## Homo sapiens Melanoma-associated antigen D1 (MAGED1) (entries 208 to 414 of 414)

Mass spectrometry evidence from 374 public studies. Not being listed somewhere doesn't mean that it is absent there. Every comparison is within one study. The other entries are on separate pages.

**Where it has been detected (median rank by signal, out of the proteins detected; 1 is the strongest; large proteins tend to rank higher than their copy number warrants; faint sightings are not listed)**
- Ewing sarcoma cells — no. 4900 of 7300 (1 study)
- 1321N1 cells — no. 6000 of 11000 (1 study)
- MM.1S cells — no. 5300 of 8300 (1 study)
- TT cells — no. 5200 of 8100 (1 study)
- articular chondrocytes — no. 5000 of 7200 (1 study)
- THP-1 macrophages — no. 4900 of 7100 (1 study)
- HT-1080 cells — no. 5500 of 8900 (1 study)
- T-REx-293 cells — no. 5500 of 8900 (1 study)
- THP-1 macrophages (Homo sapiens with Vaccinia virus) — no. 5000 of 7200 (1 study)
- K562 cells — no. 5300 of 8100 (1 study)
- RC-K8 cells — no. 5200 of 7800 (1 study)
- MEL202 R625G-DEG cells — no. 5200 of 7900 (1 study)
- JJN-3 cells — no. 5600 of 8400 (1 study)
- LS180 cells — no. 6500 of 11000 (1 study)
- lung — no. 6300 of 9800 (2 studies, 5100 to 7500)
- MDA-MB-468 cells — no. 7200 of 11000 (1 study)

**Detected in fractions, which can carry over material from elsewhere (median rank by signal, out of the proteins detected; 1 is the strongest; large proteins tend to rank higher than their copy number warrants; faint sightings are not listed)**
- HEK293 cells, polysome fractions 11-20 — no. 180 of 2300 (1 study)
- H1299 cells, nuclear inclusions — no. 530 of 3300 (1 study)
- HEK293 cells, polysome fractions 9-10 — no. 640 of 2900 (1 study)
- HEK293T cells, microsomes — no. 1100 of 6400 (1 study)
- IMR-90 cells, insoluble fraction — no. 1300 of 7300 (1 study)
- rhabdomyosarcoma cells, membranes — no. 1100 of 4500 (1 study)

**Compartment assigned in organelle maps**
- cytosol — NCI-H2009 cells, NCI-H727 cells
- centrosome — HEK293 cells
- nucleus — MRC-5 cells
- cytosol, including cytoskeleton — NCI-H322 cells

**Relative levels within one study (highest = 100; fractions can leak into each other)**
- thyroid cancer cells 100, central nervous system cancer cell lines 81, bone cancer cell lines 72, soft tissue cancer cell lines 63, down to esophagus cancer cell lines 19
- HCC1187 cells 100, BT-549 cells 77, MCF7 cells 65, LCC2 cells 57, down to HCC1954 cells 21
- HCC1419 cells 100, T47D cells 99, MDA-MB-157 cells 99, MCF7 cells 96, down to SUM149PT cells 36
- HCC2157 cells 100, HCC1937 cells 67, BT-549 cells 67, SUM185PE cells 65, down to MDA-MB-468 cells 27
- induced pluripotent stem cells 100, HT-29 cells 75, RKO cells 50
- G-361 cells 100, RPMI-7951 cells 59, SK-MEL-3 cells 42, SH-4 cells 29, down to SK-MEL-1 cells 8
- TANOUE cells 100, RCH-ACV cells 81, BE-13 cells 77, NALM-16 cells 71, down to COG-LL-394h cells 9
- HEK293T cells 100, U2OS cells 87, RPE1 cells 87, HCT116 cells 36
- SNU-182 cells 100, PLC/PRF/5 cells 63, HuH-6 cells 56, SNU-387 cells 42, down to Huh7 cells 1
- NCI-H1975 cells 100, Jurkat cells 81, MCF7 cells 72, NCI-H2030 cells 46, down to K562 cells 13
- MIA PaCa-2 cells 100, SW1990 cells 74, PANC-1 cells 36, Panc 10.05 cells 9, down to AsPC-1 cells 1
- SNU-182 cells 100, PLC/PRF/5 cells 63, Huh-6 cells 56, SNU-387 cells 42, down to Huh7 cells 1
- fractions of neural stem cells: cytosol 100, whole 87, nucleus 38
- fractions of HEK293T cells: microsomes 100, REEP5-positive ER membrane vesicles 60, whole 55
- fractions of HEK293T cells: microsomes 100, SEC61b-positive ER membrane vesicles 62, whole 47

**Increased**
- 6 Gy irradiation (48 h) vs untreated, in PBRM1 knockout cells [human 1BR3-hTERT immortalized fibroblasts]: 1.4x (n=2)
- EBV infection (2 days) vs uninfected [primary B cells isolated from human peripheral blood and cultured]: 3.1x (n=3)
- EBV infection (4 days) vs uninfected [primary B cells isolated from human peripheral blood and cultured]: 2.3x (n=3)
- EBV infection (7 days) vs uninfected [primary B cells isolated from human peripheral blood and cultured]: 2.8x (n=3)
- EBV infection (14 days) vs uninfected [primary B cells isolated from human peripheral blood and cultured]: 4x (n=3)
- EBV infection (28 days) vs uninfected [primary B cells isolated from human peripheral blood and cultured]: 3.6x (n=3)
- triple-negative breast tumor vs matched adjacent non-tumor tissue [surgically resected breast tissue from patients with triple-negative breast cancer]: 2x (n=9)
- TGFB1 (10 ng/mL, 48 h) vs untreated [human HCCLM3 hepatocellular carcinoma cells]: 2.8x (n=3)
- indisulam (24 h) vs DMSO [human HCT116 cells]: 1.5x (n=6)
- Httex1 72Q-GFP vs GFP alone [urea-soluble insoluble fraction of human HEK293 cells transfected with huntingtin exon 1 constructs]: 100x (n=3)
- chronic heat stress 39 °C for 4 days vs 37 °C, wild type [human HEK293T cells]: 1.7x (n=3)
- MG132 (from 2 h after infection) vs no MG132, in vaccinia virus infection at 12 h [human HFFF-TERT fibroblasts]: 5.5x (n=3)
- elesclomol with CuCl2 vs vehicle (DMSO) [human HT-1080 fibrosarcoma cells]: 1.9x (n=3)
- 8 uM Bortezomib (4 h) vs untreated, proliferative cells [human IMR90 lung fibroblasts]: 2.1x (n=4)
- 8 uM Bortezomib (4 h) vs untreated, senescent cells [human IMR90 lung fibroblasts]: 2.1x (n=4)
- induced hepatocytes vs iPSCs, both control [induced hepatocytes differentiated from human iPSCs in culture vs human induced pluripotent stem cells]: 2.1x (n=5)
- Ngn2-induced neurons (18 days) vs hiPSCs [human hiPSC-derived Ngn2-induced neurons vs human hiPSCs]: 1.8x (n=2)
- iPSC 201B7 vs parental dermal fibroblasts [human induced pluripotent stem cells 201B7 vs human dermal fibroblasts HDF1388 in culture]: 2.9x (n=3)
- pitavastatin (24 h) vs DMSO, in BRAF-inhibitor resistant cells [human K029A melanoma cells]: 1.4x (n=3)
- chronic BRAF-inhibitor resistant vs parental, both DMSO-treated [human K029A melanoma cells]: 1.5x (n=3)
- TGF-β1 (10 days) vs untreated [human MCF10A cells]: 1.9x (n=2)
- FGF4 (24 h) vs control [human MCF-7 breast cancer cells]: quantified only in FGF4 24 h (n=3)
- palbociclib (7 days) vs DMSO, in serum-containing medium [human MDA-MB-231 breast cancer cells]: 2.1x (n=2)
- palbociclib (7 days) vs DMSO, serum-free medium for the last 24 h [human MDA-MB-231 breast cancer cells]: 1.8x (n=3)
- CPYPP (10 µM, 24 h) vs untreated [human MDA-MB-435 cells]: quantified only in CPYPP (n=2)
- JPH203 plus MK-2206 vs JPH203 alone [human MIA PaCa-2 pancreatic cancer cells]: 1.5x (n=3)
- ONECUT2 induction with doxycycline vs uninduced [human NCI-H510 small cell lung cancer cells with doxycycline-inducible ONECUT2]: 3x (n=4)
- doxycycline-induced CDS2 knockout vs DMSO vehicle [human OMM2.5 uveal melanoma cells expressing Cas9 with a doxycycline-inducible CDS2 sgRNA]: 1.4x (n=3)
- 100 nM carfilzomib (4 h) vs DMSO [human OPM2 multiple myeloma cells]: 1.6x (n=3)
- 3 nM carfilzomib (16 h) vs DMSO [human OPM2 multiple myeloma cells]: 1.8x (n=3)
- PC3 prostate cancer cells vs benign RWPE-1 cells, both in MEM [human PC3 prostate cancer cells vs human RWPE-1 benign prostate epithelial cells]: 7.3x (n=3)
- day 3 vs day 0 of neuronal induction, 2D culture [human ReNcell neural stem cells differentiated into neurons]: 2.1x (n=2)
- day 8 vs day 0 of neuronal induction, 2D culture [human ReNcell neural stem cells differentiated into neurons]: 2x (n=2)
- day 18 vs day 0 of neuronal induction, 2D culture [human ReNcell neural stem cells differentiated into neurons]: 1.7x (n=2)
- day 3 vs day 0 of neuronal induction, 3D culture [human ReNcell neural stem cells differentiated into neurons]: 1.8x (n=2)
- 48 h after enzymatic dissociation vs undissociated monolayer [human induced pluripotent stem cell-derived retinal pigment epithelium monolayers]: 1.7x (n=3)
- differentiated vs undifferentiated, wild type [human SH-SY5Y neuroblastoma cells]: 3.7x (n=3)
- 3D culture vs 2D culture [human SK-HEP-1 hepatocellular carcinoma cells]: 1.6x (n=4)
- 500 nM decitabine vs untreated [human SKOV3-IP1 ovarian cancer cells]: 2.2x (n=3)
- 2% DMSO vs N2B27 medium without DMSO [human naive pluripotent stem cells differentiated in 2D culture toward trophectoderm]: 1.8x

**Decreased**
- long-term zinc treatment vs untreated [human 22Rv1 prostate cancer cells]: 3.5x (n=3)
- PR8 wild-type influenza A virus infection vs mock [human A549 cells]: quantified only in mock (n=6)
- A. baumannii outer membrane vesicles (100 μg/ml, 3 h) vs PBS [human A549 lung epithelial cells]: 2.4x (n=5)
- IFN-beta deltaS13 10x vs mock [human A549 lung epithelial cells carrying an ISG15-promoter Renilla reporter (AIR cells)]: 1.6x (n=3)
- SARS-CoV-2 infection (24 h) vs mock [human A549-ACE2 cells]: 6.4x (n=4)
- SARS-CoV-2 infection (24 h) vs uninfected [human A549-ACE2 cells]: 1.8x (n=2)
- osteogenic induction for 14 days vs growth medium (day 0), mock control cells [human ASC/TERT1 adipose-derived mesenchymal stem cells carrying an empty vector]: 1.8x (n=3)
- HIV-1 and SARS-CoV-2 co-infection vs mock [primary human brain astrocytes cultured from healthy cortical tissue]: 1.6x (n=3)
- 24 h after induction vs uninduced, both DMSO vehicle [chromatin fraction of human BLaER1 cells]: 2.2x (n=3)
- prototypic OROV BeAn infection vs mock [brain organoids derived from human induced pluripotent stem cells]: quantified only in Mock (n=3)
- novel reassortant OROV infection vs mock [brain organoids derived from human induced pluripotent stem cells]: quantified only in Mock (n=3)
- 3D culture vs 2D culture [human C3A hepatocellular carcinoma cells]: 1.5x (n=3)
- SARS-CoV-2 infection (24 h) vs mock [human Calu-3 cells]: 1.3x (n=3)
- ancestral SARS-CoV-2 (3 days) vs UV-inactivated ancestral virus [human Calu-3 lung adenocarcinoma cells]: 1.4x (n=3)
- ancestral SARS-CoV-2 (3 days) vs not infected [human Calu-3 lung adenocarcinoma cells]: 1.5x (n=3)
- alpha variant SARS-CoV-2 (3 days) vs not infected [human Calu-3 lung adenocarcinoma cells]: 1.7x (n=3)
- alpha variant SARS-CoV-2 (7 days) vs not infected [human Calu-3 lung adenocarcinoma cells]: 1.4x (n=3)
- day 120 vs day 0 of differentiation [human cerebral organoids derived from stem cells]: 1.3x (n=4)
- doxycycline-induced EWSR1-ERG knockdown vs untreated [human CHLA-25 Ewing sarcoma cells with doxycycline-inducible EWSR1-ERG shRNA]: 1.6x (n=3)
- differentiated cells vs stem cells [differentiated epithelial cells of human colon organoids grown in vitro vs stem cells of human colon organoids grown in vitro]: 2x (n=3)
- Torin plus ATR inhibitor vs Torin alone [cultured human cells (FamB set)]: 1.4x (n=4)
- 30 days of differentiation vs undifferentiated stem cells [human neocortex-derived neuroepithelial stem cell cultures]: 1.5x (n=3)
- 60 days of differentiation vs undifferentiated stem cells [human neocortex-derived neuroepithelial stem cell cultures]: 2.2x (n=3)
- 90 days of differentiation vs undifferentiated stem cells [human neocortex-derived neuroepithelial stem cell cultures]: 2.3x (n=3)
- 120 days of differentiation vs undifferentiated stem cells [human neocortex-derived neuroepithelial stem cell cultures]: 2.5x (n=2)
- GC7 vs untreated [human DU145 prostate cancer cells]: 1.8x (n=3)
- embryoid body differentiation vs undifferentiated stem cells [embryoid bodies differentiated from human H9 embryonic stem cells vs human H9 embryonic stem cells]: 1.3x (n=3)
- 5 µM FRB44 vs untreated [patient-derived GNS166 glioma stem cells cultured as adherent neural stem cell cultures]: 1.5x (n=4)
- 5 µM FRB56 vs untreated [patient-derived GNS166 glioma stem cells cultured as adherent neural stem cell cultures]: 1.8x (n=4)
- auxin-induced UPF1 depletion (24 h) vs DMSO [human HCT116 cells with auxin-inducible degron-tagged UPF1]: 1.5x (n=4)
- BI03058451 (1 µM, 24 h) vs DMSO [human HEK293 cells]: 3.5x (n=3)
- cycloheximide (100 µg/ml, 24 h) vs DMSO [human HEK293 cells]: 3.9x (n=3)
- CC-885 (1 µM, 24 h) vs DMSO [human HEK293 cells]: 3x (n=3)
- hypoxia (1% O2, 1 week) vs normoxia (21% O2) [human HEK293 wild-type cells]: 2.5x (n=3)
- chronic heat stress 39 °C for 1 day vs 37 °C, Hsp90α knockout [human HEK293T cells]: 3.2x (n=3)
- chronic heat stress 39 °C for 1 day vs 37 °C, Hsp90β knockout [human HEK293T cells]: 1.7x (n=3)
- DMAC1 knockout vs wild type [human HEK293T cells]: 1.9x (n=3)
- HCMV infection (48 h) vs mock, in ZAP knockout cells [human HFF-1 foreskin fibroblasts]: 2.1x (n=4)
- HCMV infection (72 h) vs mock, in ZAP knockout cells [human HFF-1 foreskin fibroblasts]: 1.8x (n=4)
- vaccinia virus 6 h vs 18 h mock [human HFFF-TERT fibroblasts]: 1.5x (n=3)
- vaccinia virus 8 h vs 18 h mock [human HFFF-TERT fibroblasts]: 1.9x (n=3)
- vaccinia virus 12 h vs 18 h mock [human HFFF-TERT fibroblasts]: 2.2x (n=3)
- vaccinia virus 18 h vs 18 h mock [human HFFF-TERT fibroblasts]: 2.7x (n=3)
- vaccinia virus vs mock, both with AraC for 6 h [human HFFF-TERT fibroblasts]: 1.6x (n=3)
- MVA infection (4 h) vs mock-infected [human HFFF-TERT telomerase-immortalised foreskin fibroblasts]: 3.3x (n=2)
- MVA infection (8 h) vs mock-infected [human HFFF-TERT telomerase-immortalised foreskin fibroblasts]: 4.6x (n=2)
- MVA infection (12 h) vs mock-infected [human HFFF-TERT telomerase-immortalised foreskin fibroblasts]: 6.5x (n=2)
- MVA infection (18 h) vs mock-infected [human HFFF-TERT telomerase-immortalised foreskin fibroblasts]: 5.9x (n=2)
- MVA infection with cytosine arabinoside (18 h) vs mock-infected [human HFFF-TERT telomerase-immortalised foreskin fibroblasts]: 5.6x (n=2)
- venetoclax-azacitidine resistant subline vs parental [human HL-60 acute myeloid leukemia cells]: 1.6x (n=4)
- narciclasine (24 h) vs DMSO [human HMC3 microglial cells]: 3.5x (n=3)
- Torin2 (24 h) vs DMSO [human HMC3 microglial cells]: 3.2x (n=3)
- day 60 vs day 5 of maturation, wild type [human iPSC-derived cardiomyocytes]: 18x (n=3)
- day 7 of neuronal differentiation vs undifferentiated iPSCs [human KOLF2.1J iPSCs differentiated into neurons in culture]: 1.9x (n=5)
- day 10 of neuronal differentiation vs undifferentiated iPSCs [human KOLF2.1J iPSCs differentiated into neurons in culture]: 2.2x (n=5)
- day 14 of neuronal differentiation vs undifferentiated iPSCs [human KOLF2.1J iPSCs differentiated into neurons in culture]: 2.7x (n=5)
- day 21 of neuronal differentiation vs undifferentiated iPSCs [human KOLF2.1J iPSCs differentiated into neurons in culture]: 2.4x (n=5)
- day 28 of neuronal differentiation vs undifferentiated iPSCs [human KOLF2.1J iPSCs differentiated into neurons in culture]: 2.9x (n=5)
- day 5 vs day 0 of doxycycline-induced NGN3 differentiation [human NGN3-inducible iPSC-derived neurons (NGN3m line) differentiated in culture]: quantified only in Day 0 (n=3)
- HSV-1 (MOI 0.1, 5 days) vs mock infection [human iPSC-derived (KOLF2.1J) neurons differentiated for 21 days]: 4.6x (n=3)
- HSV-1 (MOI 1, 5 days) vs mock infection [human iPSC-derived (KOLF2.1J) neurons differentiated for 21 days]: 3.9x (n=3)
- day 17 of differentiation vs day 0 iPSCs [human Ff-I01 iPSCs differentiated into hepatocyte-like cells in 2D culture]: 2.4x (n=2)
- apical-out suspension culture vs Matrigel culture, both in differentiation medium for 6 days [human jejunal enteroids derived from adult stem cells]: quantified only in Matrigel enteroids (n=4)
- erdafitinib-resistant vs parental [human JMSU1 bladder cancer cells]: 1.7x (n=3)
- differentiation day 1 (24 h) vs proliferating myoblasts (day -1) [immortalized human KM155C25 skeletal muscle satellite cells]: 1.5x (n=3)
- compound T (48 h) vs DMSO [human LNCaP cells]: 7.1x (n=3)
- tamoxifen-resistant (TAMR) vs parental, both serum-starved and unstimulated [human MCF7 breast cancer cells]: 3.9x (n=3)
- IFNγ (250 U/ml, 48 h) vs untreated [human MD55A3 melanoma cells]: 12x (n=2)
- TR-57 (150 nM, 48 h) vs DMSO vehicle [human MDA-MB-231 triple-negative breast cancer cells]: 2.2x (n=11)
- WEHI-092 (10 µM, 24 h) vs DMSO [human MDA-MB-231 breast cancer cells]: 1.6x (n=5)
- WEHI-092 (24 h) vs DMSO [human MDA-MB-231 breast cancer cells]: 1.6x (n=5)
- JPH203 vs untreated [human MIA PaCa-2 pancreatic cancer cells]: 2.7x (n=3)
- E14 (1 µM, 18 h) vs DMSO [human MM.1S multiple myeloma cells]: 2.7x (n=4)
- ALKAL2 with lorlatinib vs ALKAL2 alone, 24 h [human NB1 neuroblastoma cells]: 1.4x (n=2)
- IFN-γ (24 h) vs no IFN-γ, both with negative control siRNA [human NCI-H1944 lung adenocarcinoma cells]: 1.7x (n=3)
- IFN-γ (48 h) vs no IFN-γ, both with negative control siRNA [human NCI-H1944 lung adenocarcinoma cells]: 2.1x (n=3)
- IFN-γ (24 h) vs no IFN-γ, both with PTP4A1 siRNA [human NCI-H1944 lung adenocarcinoma cells]: 1.8x (n=3)
- IFN-γ (48 h) vs no IFN-γ, both with PTP4A1 siRNA [human NCI-H1944 lung adenocarcinoma cells]: 1.8x (n=3)
- compound T (48 h) vs DMSO [human NCI-H660 cells]: 1.7x (n=3)
- wheldone (1 µM, 24 h) vs DMSO [human OV81.2 ovarian cancer cells]: 1.6x (n=3)
- BCL2 inhibitor (72 h) vs DMSO [human high-grade serous ovarian cancer cells]: 2x (n=3)
- wheldone (1 µM, 24 h) vs DMSO [human OVCAR3 ovarian cancer cells]: 1.6x (n=3)
- vvDD-IL15 vaccinia virus infection vs mock [human PANC-1 pancreatic carcinoma cells]: 1.7x (n=4)
- vvDD-IL2 vaccinia virus infection vs mock [human PANC-1 pancreatic carcinoma cells]: 1.5x (n=4)
- long-term zinc treatment vs untreated [human PC-3 prostate cancer cells]: 7.6x (n=3)
- compound T (48 h) vs DMSO [human PC3 cells]: 11x (n=3)
- hypoxia (1% O2, 24 h) vs normoxia (20% O2, 24 h) [primary proximal tubular epithelial cells cultured from human kidney]: 1.3x (n=3)
- miR-143 mimic vs scrambled control miRNA [primary human retinal endothelial cells]: 1.9x (n=4)
- 10 µM TBBPA vs DMSO (8 days) [in vitro differentiated human SGBS adipocytes]: 1.6x (n=4)
- retinoic acid then retinoic acid plus TPA in 3% FBS for 6 days vs undifferentiated [human SH-SY5Y neuroblastoma cells]: 1.8x (n=3)
- acidic pH 6.4 vs pH 7.4, both in hypoxia [human SW1222 colorectal cancer cells]: 2.5x (n=3)
- day 60 vs day 40 [intact dorsal forebrain-enriched telencephalic organoids grown from human H9 embryonic stem cells]: 1.4x (n=3)
- 1 mM glyoxal (48 h) vs untreated [primary human umbilical vein endothelial cells (HUVEC)]: 1.7x (n=4)
- TBXT-inhibiting DARPin D4 vs control DARPin E3_5, both with non-targeting sgRNA [human UM-Chor1 chordoma cells expressing Cas9]: 2x (n=3)
- TBXT-inhibiting DARPin D4 vs control DARPin E3_5, both with IGFBP3 knockout [human UM-Chor1 chordoma cells expressing Cas9]: 3x (n=3)
- reconditioning with whole blood vs decellularized [tissue-engineered human veins]: 1.3x (n=15)
- 100 mM ethanol for 48 h vs untreated [human VL-17A cells (HepG2 derivative overexpressing alcohol dehydrogenase and CYP2E1)]: 2.3x (n=5)

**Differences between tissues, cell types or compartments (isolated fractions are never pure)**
- cancer-associated fibroblasts vs cancer cell lines [Homo sapiens]: 2.7x higher (n=3)
- cultured fibroblasts vs cultured keratinocytes [Homo sapiens]: 9.7x higher (n=5)
- fibroblasts vs iPSCs [Homo sapiens]: 1.5x higher (n=3)
- nuclear fraction vs cytoplasmic fraction [Homo sapiens HEK293F cells]: 1.5x lower (n=4)
- microsomes vs cell lysate [human HEK293T cells expressing cleavable epitope-tagged REEP5]: 1.7x higher (n=3)
- microsomes vs cell lysate [human HEK293T cells expressing cleavable epitope-tagged SEC61b]: 2.1x higher (n=3)
- HT-29 cells vs iPSCs [Homo sapiens]: 1.3x lower (n=3)
- nucleus vs whole cell input [human neural stem cells]: 2.3x lower (n=4)
- nucleus vs cytosol [human neural stem cells]: 2.7x lower (n=4)
- RKO cells vs iPSCs [Homo sapiens]: 2x lower (n=3)
- fibroblast-like synoviocytes vs mesenchymal stromal cells [Homo sapiens]: 2.5x lower (n=5)

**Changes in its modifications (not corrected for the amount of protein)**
- K113 acetylation (Q9Y5V3): HDAC3 knockout with catalytically inactive HDAC3 vs wild type [human HAP1 cells]: 1.5x higher (n=3)
- K182 acetylation (Q9Y5V3): MS-275 (3 µM, 24 h) vs untreated [human HAP1 cells]: 1.3x lower (n=3)
- K182 acetylation (Q9Y5V3): HDAC3 knockout with catalytically inactive HDAC3 vs wild type [human HAP1 cells]: 1.5x higher (n=3)
- K522 ubiquitination (GlyGly-Lys) (Q9Y5V3): SARS-CoV-2 infection (24 h) vs mock [human A549-ACE2 cells]: 2.2x lower (n=4)
- K522 acetylation (Q9Y5V3): MS-275 (3 µM, 24 h) vs untreated [human HAP1 cells]: 1.3x lower (n=3)
- K523 acetylation (Q9Y5V3): MS-275 (3 µM, 24 h) vs untreated [human HAP1 cells]: 1.3x lower (n=3)
- K523 acetylation (Q9Y5V3): catalytically inactive HDAC3 transgene vs wild type [human HAP1 cells]: 2.4x lower (n=3)
- K605 ubiquitylation (GlyGly on lysine) (Q9Y5V3): atrial fibrillation vs sinus rhythm [left atrial appendage tissue of patients undergoing cardiac valve surgery]: 1.5x higher (n=3)
- K613 acetylation (Q9Y5V3): catalytically inactive HDAC3 transgene vs wild type [human HAP1 cells]: 2.6x lower (n=3)
- K656 ubiquitination (GlyGly-Lys) (Q9Y5V3): SARS-CoV-2 infection (24 h) vs mock [human A549-ACE2 cells]: 2.2x lower (n=4)
- K79 acetylation (Q9Y5V3): MS-275 (3 µM, 24 h) vs untreated [human HAP1 cells]: 1.5x lower (n=3)
- K79 acetylation (Q9Y5V3): catalytically inactive HDAC3 transgene vs wild type [human HAP1 cells]: 4.4x lower (n=3)
- K79 acetylation (Q9Y5V3): HDAC3 knockout with catalytically inactive HDAC3 vs wild type [human HAP1 cells]: 1.4x higher (n=3)
- S322 phosphorylation (Q9Y5V3): MRTX1257 (24 h) vs DMSO [human NCI-H358 lung cancer cells]: 1.5x higher (n=4)
- S322 phosphorylation (Q9Y5V3): MRTX1257 (72 h) vs DMSO [human NCI-H358 lung cancer cells]: 2.1x higher (n=4)
- S322 phosphorylation (Q9Y5V3): MRTX1257 (24 h) vs DMSO [human MIA PaCa-2 pancreatic cancer cells]: 1.5x higher (n=4)
- S322 phosphorylation (Q9Y5V3): DYRK1A(WT)-SFB overexpression vs parental [human RPE-1 retinal pigment epithelial cells]: 1.9x higher (n=4)
- S322 phosphorylation (Q9Y5V3): kinase-dead DYRK1A(K188R)-SFB vs wild-type DYRK1A-SFB overexpression [human RPE-1 retinal pigment epithelial cells]: 2x lower (n=4)